**V-type proton ATPase subunit d 1 (ATP6V0D1) in Bos taurus**

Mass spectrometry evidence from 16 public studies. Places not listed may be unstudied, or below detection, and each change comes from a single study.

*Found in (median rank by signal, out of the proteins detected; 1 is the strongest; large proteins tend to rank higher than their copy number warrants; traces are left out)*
• cerebral cortex  rank 310 of 1200 (1 study)
• arcuate nucleus  rank 810 of 4300 (1 study)
• cumulus cells  rank 590 of 2100 (1 study)
• anterior pituitary  rank 850 of 3800 (1 study)
• 4-6 cell embryo  rank 650 of 1600 (1 study)
• embryo  rank 680 of 1700 (1 study)
• 8-12 cell embryo  rank 730 of 1600 (1 study)
• blastocyst  rank 1100 of 2200 (2 studies, 980 to 1200)
• sperm  rank 1300 of 2500 (1 study)
• rumen epithelium  rank 1500 of 3000 (1 study)
• granulosa cells  rank 1800 of 4100 (1 study)
• kidney  rank 2100 of 5200 (1 study)
• testis  rank 2100 of 4400 (1 study)

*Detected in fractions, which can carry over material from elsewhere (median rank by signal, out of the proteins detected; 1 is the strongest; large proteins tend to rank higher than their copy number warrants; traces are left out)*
• rod outer segments, membranes  rank 85 of 2900 (1 study)

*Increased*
• corpus luteum of German Fleckvieh dairy cows; estrous cycle day >18 vs day 13-17 (regression): 1.8x (n=8)
• primary bovine myoblast lines derived from skeletal muscle and expanded in culture; conventional differentiation medium vs undifferentiated myoblasts in myoblast medium: 2.2x (n=2)

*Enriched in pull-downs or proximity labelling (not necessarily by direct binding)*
• immunoprecipitates from bovine testis; anti-alpha4s pull-down vs OX8 control antibody pull-down: 4.9x (n=4)